**ATP synthase subunit d, mitochondrial (ATP5H), Salmo salar**

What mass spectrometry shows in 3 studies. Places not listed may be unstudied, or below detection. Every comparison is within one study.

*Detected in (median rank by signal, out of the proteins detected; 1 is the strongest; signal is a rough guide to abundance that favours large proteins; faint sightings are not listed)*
- cerebellum [#61 of 9300 (1 study)]
- telencephalon [#85 of 9700 (1 study)]
- optic tectum [#95 of 9400 (1 study)]
- medulla oblongata [#160 of 9100 (1 study)]
- pituitary gland [#530 of 9400 (1 study)]
- foodcrust [#92 of 190 (1 study)]
- skin mucus [#510 of 860 (1 study)]